Tc00.1047053504109.90 (Ubiquitin carboxyl-terminal hydrolase) in Trypanosoma cruzi

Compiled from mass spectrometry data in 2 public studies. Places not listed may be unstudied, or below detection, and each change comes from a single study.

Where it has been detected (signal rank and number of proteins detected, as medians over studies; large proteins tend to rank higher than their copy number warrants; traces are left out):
- cultured cells — rank 600 of 1900 (1 study)
- epimastigotes — rank 1300 of 7500 (1 study)
- amastigotes — rank 1200 of 4700 (1 study)
- trypomastigotes — rank 1200 of 3400 (1 study)